**Phf5a – PHD finger-like domain-containing protein 5A in Drosophila melanogaster**

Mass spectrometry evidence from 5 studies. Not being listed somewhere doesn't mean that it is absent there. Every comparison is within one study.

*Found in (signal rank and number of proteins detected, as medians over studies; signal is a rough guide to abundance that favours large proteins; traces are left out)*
  head: rank 2300 of 5100 (2 studies, 1800 to 2800)
  prepupa: rank 3200 of 6900 (1 study)

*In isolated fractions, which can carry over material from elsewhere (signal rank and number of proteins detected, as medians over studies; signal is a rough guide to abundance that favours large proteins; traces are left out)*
  embryo, nucleus: rank 470 of 3600 (1 study)
  Kc167 cells, nucleus: rank 730 of 3600 (1 study)